## Plasmodium falciparum DNA polymerase (PF3D7_1017000)

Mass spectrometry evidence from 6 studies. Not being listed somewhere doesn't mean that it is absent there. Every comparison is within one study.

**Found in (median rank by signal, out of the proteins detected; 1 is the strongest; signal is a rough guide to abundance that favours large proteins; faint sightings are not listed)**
stage V gametocytes	rank 330 of 2300 (1 study)
cultured cells	rank 1100 of 3800 (2 studies, 360 to 1800)
asexual blood stage (Plasmodium falciparum with Homo sapiens)	rank 1700 of 5900 (1 study)
cultured cells (Plasmodium falciparum with Homo sapiens)	rank 1400 of 2500 (1 study)
gametocytes	rank 2000 of 4300 (1 study)

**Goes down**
Plasmodium falciparum parasites in cultured human red blood cells, whole cell lysate | GID1 knockout vs wild type | 2.1-fold (n=5)
Plasmodium falciparum parasites in cultured human red blood cells, whole cell lysate | GID2 knockout vs wild type | 2.4-fold (n=5)
Plasmodium falciparum IGP2 gametocytes in cultured human red blood cells | DPL deletion vs wild type, day 9 | 1.6-fold (n=4)
Plasmodium falciparum IGP2 gametocytes in cultured human red blood cells | DPL deletion vs wild type, day 12 | 2.9-fold (n=4)

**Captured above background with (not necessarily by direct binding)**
streptavidin pull-downs from asynchronous blood-stage Plasmodium falciparum parasites with endogenously tagged AP4 mu subunit and N-terminally fused miniTurbo | rapalog vs no rapalog (N-terminal miniTurbo) | 2.3-fold (n=2)